**Drosophila melanogaster CT7856 RE68558p**

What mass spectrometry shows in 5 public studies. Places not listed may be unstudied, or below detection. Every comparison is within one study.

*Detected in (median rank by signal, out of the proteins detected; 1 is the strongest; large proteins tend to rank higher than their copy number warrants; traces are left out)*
- larva	no. 2200 of 5000 (1 study)
- prepupa	no. 2800 of 6900 (1 study)

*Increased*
- indirect flight muscles of adult Drosophila melanogaster; salm knockdown vs wild type: 1.9-fold (n=2)

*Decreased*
- dissected guts of adult male Drosophila melanogaster; P. entomophila infection (16 h) vs uninfected: 1.7-fold (n=5)
- dissected guts of adult female Drosophila melanogaster; P. entomophila infection (16 h) vs uninfected: 2.1-fold (n=5)

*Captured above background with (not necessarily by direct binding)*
- anti-FLAG pull-downs from Drosophila melanogaster OSCs expressing Shu-FLAG vs anti-FLAG pull-downs from Drosophila melanogaster OSCs expressing luciferase-FLAG; Shu-FLAG pull-down vs luciferase-FLAG pull-down: quantified only in Shu-FLAG (n=3)
- anti-GFP pull-downs from salivary glands of third instar Drosophila melanogaster larvae; MIM-Emerald pull-down vs yw control pull-down: 4.5-fold (n=4)